**Acetylated LDL pre-loading versus untreated mouse bone marrow-derived macrophages: lipid species (rows 1–181 of 363)**

Mouse bone marrow-derived macrophages were exposed to acetylated LDL for 2 h and then kept in medium for 48 h, and were compared with macrophages that only had a media change. Acetylated LDL enters macrophages through scavenger receptors. Its cholesterol is re-esterified by ACAT and stored in lipid droplets as cholesteryl esters, the hallmark of foam cells.

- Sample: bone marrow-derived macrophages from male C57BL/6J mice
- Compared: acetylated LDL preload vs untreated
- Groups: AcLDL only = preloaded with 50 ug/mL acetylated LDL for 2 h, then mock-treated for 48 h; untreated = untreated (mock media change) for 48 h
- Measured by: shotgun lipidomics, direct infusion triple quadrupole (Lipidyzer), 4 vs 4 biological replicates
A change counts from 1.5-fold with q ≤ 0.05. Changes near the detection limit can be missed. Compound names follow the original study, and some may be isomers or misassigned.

Of 478 compounds compared, 313 were higher and 50 lower in “AcLDL only” than in “untreated”.

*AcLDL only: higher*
{"molecule": "CE 18:2", "fold_change": "1400x", "same_direction_in": "4/4"}
{"molecule": "CE 22:2", "fold_change": "1200x", "same_direction_in": "4/4"}
{"molecule": "CE 20:2", "fold_change": "930x", "same_direction_in": "4/4"}
{"molecule": "CE 14:0", "fold_change": "460x", "same_direction_in": "4/4"}
{"molecule": "CE 18:0", "fold_change": "350x", "same_direction_in": "4/4"}
{"molecule": "CE 20:5", "fold_change": "330x", "same_direction_in": "4/4"}
{"molecule": "CE 22:4", "fold_change": "320x", "same_direction_in": "4/4"}
{"molecule": "CE 18:1", "fold_change": "310x", "same_direction_in": "4/4"}
{"molecule": "CE 18:3", "fold_change": "300x", "same_direction_in": "4/4"}
{"molecule": "CE 22:5", "fold_change": "280x", "same_direction_in": "4/4"}
{"molecule": "CE 22:1", "fold_change": "270x", "same_direction_in": "4/4"}
{"molecule": "CE 20:3", "fold_change": "260x", "same_direction_in": "4/4"}
{"molecule": "CE 16:0", "fold_change": "250x", "same_direction_in": "4/4"}
{"molecule": "CE 22:6", "fold_change": "250x", "same_direction_in": "4/4"}
{"molecule": "CE 20:1", "fold_change": "250x", "same_direction_in": "4/4"}
{"molecule": "CE 20:0", "fold_change": "220x", "same_direction_in": "4/4"}
{"molecule": "CE 20:4", "fold_change": "210x", "same_direction_in": "4/4"}
{"molecule": "CE 17:0", "fold_change": "210x", "same_direction_in": "4/4"}
{"molecule": "CE 24:0", "fold_change": "210x", "same_direction_in": "4/4"}
{"molecule": "CE 24:1", "fold_change": "170x", "same_direction_in": "4/4"}
{"molecule": "CE 15:0", "fold_change": "160x", "same_direction_in": "4/4"}
{"molecule": "CE 16:1", "fold_change": "160x", "same_direction_in": "4/4"}
{"molecule": "TG 18:2_32:0", "fold_change": "140x", "same_direction_in": "4/4"}
{"molecule": "TG 18:2_36:2", "fold_change": "120x", "same_direction_in": "4/4"}
{"molecule": "TG 18:2_34:0", "fold_change": "110x", "same_direction_in": "4/4"}
{"molecule": "TG 16:0_36:4", "fold_change": "92x", "same_direction_in": "4/4"}
{"molecule": "TG 18:2_34:1", "fold_change": "92x", "same_direction_in": "4/4"}
{"molecule": "PC 18:2/18:2", "fold_change": "75x", "same_direction_in": "4/4"}
{"molecule": "TG 16:0_36:3", "fold_change": "61x", "same_direction_in": "4/4"}
{"molecule": "TG 18:2_36:0", "fold_change": "60x", "same_direction_in": "4/4"}
{"molecule": "TG 18:2_36:1", "fold_change": "59x", "same_direction_in": "4/4"}
{"molecule": "TG 16:0_34:2", "fold_change": "52x", "same_direction_in": "4/4"}
{"molecule": "TG 18:0_36:4", "fold_change": "50x", "same_direction_in": "4/4"}
{"molecule": "TG 16:0_33:2", "fold_change": "48x", "same_direction_in": "4/4"}
{"molecule": "TG 18:1_36:4", "fold_change": "45x", "same_direction_in": "4/4"}
{"molecule": "TG 16:0_32:2", "fold_change": "43x", "same_direction_in": "4/4"}
{"molecule": "TG 18:0_36:3", "fold_change": "43x", "same_direction_in": "4/4"}
{"molecule": "TG 18:0_34:2", "fold_change": "43x", "same_direction_in": "4/4"}
{"molecule": "TG 14:0_34:2", "fold_change": "39x", "same_direction_in": "4/4"}
{"molecule": "TG 18:1_36:3", "fold_change": "35x", "same_direction_in": "4/4"}
{"molecule": "TG 16:0_34:3", "fold_change": "35x", "same_direction_in": "4/4"}
{"molecule": "TG 22:5_34:2", "fold_change": "32x", "same_direction_in": "4/4"}
{"molecule": "TG 20:4_34:2", "fold_change": "32x", "same_direction_in": "4/4"}
{"molecule": "TG 20:2_32:0", "fold_change": "31x", "same_direction_in": "4/4"}
{"molecule": "TG 18:0_40:7", "fold_change": "30x", "same_direction_in": "4/4"}
{"molecule": "TG 18:1_34:2", "fold_change": "29x", "same_direction_in": "4/4"}
{"molecule": "TG 18:0_38:6", "fold_change": "25x", "same_direction_in": "4/4"}
{"molecule": "TG 20:4_32:0", "fold_change": "24x", "same_direction_in": "4/4"}
{"molecule": "TG 18:1_34:3", "fold_change": "23x", "same_direction_in": "4/4"}
{"molecule": "TG 16:0_38:4", "fold_change": "23x", "same_direction_in": "4/4"}
{"molecule": "TG 18:1_32:2", "fold_change": "23x", "same_direction_in": "4/4"}
{"molecule": "TG 18:0_34:3", "fold_change": "23x", "same_direction_in": "4/4"}
{"molecule": "TG 20:2_36:2", "fold_change": "23x", "same_direction_in": "4/4"}
{"molecule": "TG 20:1_34:2", "fold_change": "23x", "same_direction_in": "4/4"}
{"molecule": "TG 20:4_36:2", "fold_change": "22x", "same_direction_in": "4/4"}
{"molecule": "TG 16:0_40:7", "fold_change": "22x", "same_direction_in": "4/4"}
{"molecule": "TG 16:0_38:6", "fold_change": "22x", "same_direction_in": "4/4"}
{"molecule": "TG 16:0_38:3", "fold_change": "21x", "same_direction_in": "4/4"}
{"molecule": "TG 20:2_34:0", "fold_change": "21x", "same_direction_in": "4/4"}
{"molecule": "PE 18:2/18:2", "fold_change": "21x", "same_direction_in": "4/4"}
{"molecule": "TG 16:1_34:2", "fold_change": "21x", "same_direction_in": "4/4"}
{"molecule": "TG 22:4_32:0", "fold_change": "20x", "same_direction_in": "4/4"}
{"molecule": "TG 16:1_36:3", "fold_change": "20x", "same_direction_in": "4/4"}
{"molecule": "TG 22:6_32:0", "fold_change": "19x", "same_direction_in": "4/4"}
{"molecule": "TG 20:2_34:1", "fold_change": "18x", "same_direction_in": "4/4"}
{"molecule": "TG 16:0_40:6", "fold_change": "18x", "same_direction_in": "4/4"}
{"molecule": "TG 20:4_34:0", "fold_change": "18x", "same_direction_in": "4/4"}
{"molecule": "TG 16:0_38:5", "fold_change": "17x", "same_direction_in": "4/4"}
{"molecule": "TG 22:6_34:0", "fold_change": "17x", "same_direction_in": "4/4"}
{"molecule": "TG 22:6_36:2", "fold_change": "16x", "same_direction_in": "4/4"}
{"molecule": "TG 22:4_34:0", "fold_change": "16x", "same_direction_in": "4/4"}
{"molecule": "TG 18:0_38:5", "fold_change": "16x", "same_direction_in": "4/4"}
{"molecule": "TG 18:0_38:4", "fold_change": "16x", "same_direction_in": "4/4"}
{"molecule": "TG 16:0_37:4", "fold_change": "15x", "same_direction_in": "4/4"}
{"molecule": "DG 16:0_18:2", "fold_change": "15x", "same_direction_in": "4/4"}
{"molecule": "TG 22:5_36:2", "fold_change": "15x", "same_direction_in": "4/4"}
{"molecule": "TG 16:0_40:4", "fold_change": "15x", "same_direction_in": "4/4"}
{"molecule": "TG 16:0_40:5", "fold_change": "15x", "same_direction_in": "4/4"}
{"molecule": "TG 22:6_33:1", "fold_change": "15x", "same_direction_in": "4/4"}
{"molecule": "TG 22:4_36:2", "fold_change": "14x", "same_direction_in": "4/4"}
{"molecule": "TG 18:0_40:6", "fold_change": "14x", "same_direction_in": "4/4"}
{"molecule": "TG 14:0_36:2", "fold_change": "14x", "same_direction_in": "4/4"}
{"molecule": "TG 16:0_30:0", "fold_change": "14x", "same_direction_in": "4/4"}
{"molecule": "TG 22:5_32:0", "fold_change": "14x", "same_direction_in": "4/4"}
{"molecule": "PC 16:0/18:2", "fold_change": "14x", "same_direction_in": "4/4"}
{"molecule": "TG 16:0_36:2", "fold_change": "13x", "same_direction_in": "4/4"}
{"molecule": "TG 16:0_32:0", "fold_change": "13x", "same_direction_in": "4/4"}
{"molecule": "TG 18:0_38:3", "fold_change": "13x", "same_direction_in": "4/4"}
{"molecule": "PE P-18:2/20:4", "fold_change": "13x", "same_direction_in": "4/4"}
{"molecule": "TG 14:0_32:0", "fold_change": "13x", "same_direction_in": "4/4"}
{"molecule": "TG 16:0_40:3", "fold_change": "13x", "same_direction_in": "4/4"}
{"molecule": "TG 20:3_32:0", "fold_change": "12x", "same_direction_in": "4/4"}
{"molecule": "TG 22:4_34:1", "fold_change": "12x", "same_direction_in": "4/4"}
{"molecule": "TG 16:0_31:0", "fold_change": "12x", "same_direction_in": "4/4"}
{"molecule": "TG 18:1_38:4", "fold_change": "12x", "same_direction_in": "4/4"}
{"molecule": "PC 14:0/18:2", "fold_change": "12x", "same_direction_in": "4/4"}
{"molecule": "TG 20:4_36:0", "fold_change": "12x", "same_direction_in": "4/4"}
{"molecule": "TG 20:4_34:1", "fold_change": "12x", "same_direction_in": "4/4"}
{"molecule": "TG 22:5_34:0", "fold_change": "12x", "same_direction_in": "4/4"}
{"molecule": "TG 18:1_40:7", "fold_change": "11x", "same_direction_in": "4/4"}
{"molecule": "TG 16:0_37:3", "fold_change": "11x", "same_direction_in": "4/4"}
{"molecule": "TG 22:6_34:1", "fold_change": "11x", "same_direction_in": "4/4"}
{"molecule": "PC 18:2/20:4", "fold_change": "11x", "same_direction_in": "4/4"}
{"molecule": "TG 16:0_33:1", "fold_change": "11x", "same_direction_in": "4/4"}
{"molecule": "TG 14:0_34:0", "fold_change": "11x", "same_direction_in": "4/4"}
{"molecule": "TG 18:1_38:6", "fold_change": "11x", "same_direction_in": "4/4"}
{"molecule": "TG 20:3_36:2", "fold_change": "11x", "same_direction_in": "4/4"}
{"molecule": "TG 20:2_36:1", "fold_change": "11x", "same_direction_in": "4/4"}
{"molecule": "TG 20:4_38:2", "fold_change": "11x", "same_direction_in": "4/4"}
{"molecule": "TG 20:4_36:1", "fold_change": "11x", "same_direction_in": "4/4"}
{"molecule": "TG 18:0_30:0", "fold_change": "10x", "same_direction_in": "4/4"}
{"molecule": "TG 15:0_36:2", "fold_change": "10x", "same_direction_in": "4/4"}
{"molecule": "TG 18:1_38:3", "fold_change": "10x", "same_direction_in": "4/4"}
{"molecule": "TG 18:0_36:2", "fold_change": "10x", "same_direction_in": "4/4"}
{"molecule": "TG 16:0_33:0", "fold_change": "10x", "same_direction_in": "4/4"}
{"molecule": "TG 16:0_38:2", "fold_change": "10x", "same_direction_in": "4/4"}
{"molecule": "TG 20:0_36:2", "fold_change": "10x", "same_direction_in": "4/4"}
{"molecule": "TG 22:6_36:1", "fold_change": "10x", "same_direction_in": "4/4"}
{"molecule": "PE 18:2/22:4", "fold_change": "10x", "same_direction_in": "4/4"}
{"molecule": "TG 16:0_40:2", "fold_change": "9.9x", "same_direction_in": "4/4"}
{"molecule": "TG 18:1_30:0", "fold_change": "9.7x", "same_direction_in": "4/4"}
{"molecule": "PE 16:0/18:2", "fold_change": "9.7x", "same_direction_in": "4/4"}
{"molecule": "TG 18:1_31:0", "fold_change": "9.5x", "same_direction_in": "4/4"}
{"molecule": "TG 14:0_34:1", "fold_change": "9.5x", "same_direction_in": "4/4"}
{"molecule": "TG 20:4_32:1", "fold_change": "9.3x", "same_direction_in": "4/4"}
{"molecule": "TG 22:5_34:1", "fold_change": "9.2x", "same_direction_in": "4/4"}
{"molecule": "TG 16:0_35:2", "fold_change": "9.1x", "same_direction_in": "4/4"}
{"molecule": "TG 18:0_32:0", "fold_change": "9x", "same_direction_in": "4/4"}
{"molecule": "TG 16:0_34:0", "fold_change": "9x", "same_direction_in": "4/4"}
{"molecule": "TG 18:1_38:5", "fold_change": "9x", "same_direction_in": "4/4"}
{"molecule": "TG 22:6_32:1", "fold_change": "9x", "same_direction_in": "4/4"}

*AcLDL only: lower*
{"metabolite": "PE P-16:0/18:3", "fold_change": "3.3x", "same_direction_in": "3/3"}
{"metabolite": "PE P-18:1/22:1", "fold_change": "2.8x", "same_direction_in": "4/4"}
{"metabolite": "PE P-18:1/20:1", "fold_change": "2.6x", "same_direction_in": "4/4"}
{"metabolite": "LPE 18:1", "fold_change": "2.6x", "same_direction_in": "4/4"}
{"metabolite": "LPC 16:1", "fold_change": "2.5x", "same_direction_in": "4/4"}
{"metabolite": "PE P-16:0/22:1", "fold_change": "2.3x", "same_direction_in": "4/4"}
{"metabolite": "PC 18:0/16:1", "fold_change": "2.2x", "same_direction_in": "4/4"}
{"metabolite": "HexCer with a 22:1 acyl chain", "fold_change": "2.2x", "same_direction_in": "4/4"}
{"metabolite": "PE P-18:0/22:1", "fold_change": "2.2x", "same_direction_in": "4/4"}
{"metabolite": "PC 18:1/18:1", "fold_change": "2.2x", "same_direction_in": "4/4"}
{"metabolite": "PC 18:1/20:1", "fold_change": "2.2x", "same_direction_in": "3/3"}
{"metabolite": "LPE 16:1", "fold_change": "2.2x", "same_direction_in": "4/4"}
{"metabolite": "LPE 20:3", "fold_change": "2.2x", "same_direction_in": "4/4"}
{"metabolite": "PE 18:1/20:1", "fold_change": "2.1x", "same_direction_in": "4/4"}
{"metabolite": "Cer 18:1;O2/22:1", "fold_change": "2.1x", "same_direction_in": "4/4"}
{"metabolite": "PE P-18:1/22:2", "fold_change": "2.1x", "same_direction_in": "4/4"}
{"metabolite": "PE O-16:0/20:1", "fold_change": "2.1x", "same_direction_in": "4/4"}
{"metabolite": "PE P-18:1/16:1", "fold_change": "2.1x", "same_direction_in": "4/4"}
{"metabolite": "PC 18:1/16:1", "fold_change": "2.1x", "same_direction_in": "4/4"}
{"metabolite": "PE 18:1/18:1", "fold_change": "2.1x", "same_direction_in": "4/4"}
{"metabolite": "PE P-18:0/20:1", "fold_change": "2x", "same_direction_in": "4/4"}
{"metabolite": "PE P-16:0/22:2", "fold_change": "2x", "same_direction_in": "4/4"}
{"metabolite": "LPC 18:1", "fold_change": "1.9x", "same_direction_in": "4/4"}
{"metabolite": "PE 18:1/16:1", "fold_change": "1.9x", "same_direction_in": "4/4"}
{"metabolite": "PC 18:0/18:1", "fold_change": "1.9x", "same_direction_in": "4/4"}
{"metabolite": "PE P-18:1/20:2", "fold_change": "1.9x", "same_direction_in": "4/4"}
{"metabolite": "PE P-18:1/18:0", "fold_change": "1.9x", "same_direction_in": "4/4"}
{"metabolite": "HexCer 18:1;O2/18:0", "fold_change": "1.9x", "same_direction_in": "4/4"}
{"metabolite": "PE 18:1/14:1", "fold_change": "1.8x", "same_direction_in": "4/4"}
{"metabolite": "PE P-16:0/20:1", "fold_change": "1.8x", "same_direction_in": "4/4"}
{"metabolite": "Hex2Cer 24:0", "fold_change": "1.8x", "same_direction_in": "4/4"}
{"metabolite": "PE P-18:1/18:1", "fold_change": "1.8x", "same_direction_in": "4/4"}
{"metabolite": "PE P-18:0/22:2", "fold_change": "1.7x", "same_direction_in": "4/4"}
{"metabolite": "PC 14:0/16:1", "fold_change": "1.7x", "same_direction_in": "4/4"}
{"metabolite": "Cer 18:1;O2/22:0", "fold_change": "1.7x", "same_direction_in": "4/4"}
{"metabolite": "PE P-16:0/16:1", "fold_change": "1.7x", "same_direction_in": "4/4"}
{"metabolite": "Cer 18:1;O2/24:1", "fold_change": "1.7x", "same_direction_in": "4/4"}
{"metabolite": "PE P-18:0/16:1", "fold_change": "1.6x", "same_direction_in": "4/4"}
{"metabolite": "Hex2Cer 24:1", "fold_change": "1.6x", "same_direction_in": "3/3"}
{"metabolite": "PC 18:1/20:3", "fold_change": "1.6x", "same_direction_in": "4/4"}
{"metabolite": "Cer 18:1;O2/20:0", "fold_change": "1.6x", "same_direction_in": "4/4"}
{"metabolite": "Cer 18:0;O2/24:1", "fold_change": "1.6x", "same_direction_in": "4/4"}
{"metabolite": "HexCer 18:1;O2/20:0", "fold_change": "1.6x", "same_direction_in": "4/4"}
{"metabolite": "PE P-18:0/20:2", "fold_change": "1.5x", "same_direction_in": "4/4"}

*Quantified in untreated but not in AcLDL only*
{"metabolite": "PC 17:0/16:1", "replicates_detected": "4/4"}
{"metabolite": "DG 16:0_22:5", "replicates_detected": "4/4"}
{"metabolite": "PE P-14:0/18:1", "replicates_detected": "4/4"}
{"metabolite": "PE O-16:0/22:1", "replicates_detected": "4/4"}
{"metabolite": "DG 18:1_22:5", "replicates_detected": "4/4"}
{"metabolite": "PE O-16:0/16:1", "replicates_detected": "4/4"}

Cholesteryl esters of every measured chain rise by roughly 160- to 1400-fold. These folds are inflated because the esters are barely detectable in unloaded cells. Triacylglycerols and PC carrying linoleate also rise strongly, while several ether PE species with 20:1 or 22:1 chains fall about two- to threefold.